# Mesocricetus auratus Sardh Sarcosine dehydrogenase mitochondrial

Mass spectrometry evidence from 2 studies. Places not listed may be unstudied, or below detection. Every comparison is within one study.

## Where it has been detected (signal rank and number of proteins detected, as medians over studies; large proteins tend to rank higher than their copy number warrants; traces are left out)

- BHK-21 cells  #500 of 7000 (1 study)
- inferior colliculus  #3000 of 5000 (1 study)

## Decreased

- 4 °C cold exposure vs 37 °C, in hamster BHK-21 fibroblast cells: 1.4-fold (n=4)